PF3D7_1132300, CST complex subunit STN1, Plasmodium falciparum

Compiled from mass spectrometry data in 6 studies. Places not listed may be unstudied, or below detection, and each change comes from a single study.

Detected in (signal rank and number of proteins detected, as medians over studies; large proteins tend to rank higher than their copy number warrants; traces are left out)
- stage V gametocytes  #170 of 2300 (1 study)
- asexual blood stage (Plasmodium falciparum with Homo sapiens)  #690 of 5900 (1 study)
- cultured cells  #570 of 3800 (2 studies, 260 to 880)
- gametocytes  #810 of 4300 (1 study)
- cultured cells (Plasmodium falciparum with Homo sapiens)  #1700 of 2500 (1 study)

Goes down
- Plasmodium falciparum IGP2 gametocytes in cultured human red blood cells | DPL deletion vs wild type, day 9 | 2.9× (n=4)
- Plasmodium falciparum IGP2 gametocytes in cultured human red blood cells | DPL deletion vs wild type, day 12 | 4.2× (n=4)

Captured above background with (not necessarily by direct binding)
- streptavidin pull-downs from schizont-stage Plasmodium falciparum NF54 parasites cultured in human erythrocytes | PfSAMS-GFP-BirA pull-down vs wild-type NF54 control pull-down | 6.5× (n=3)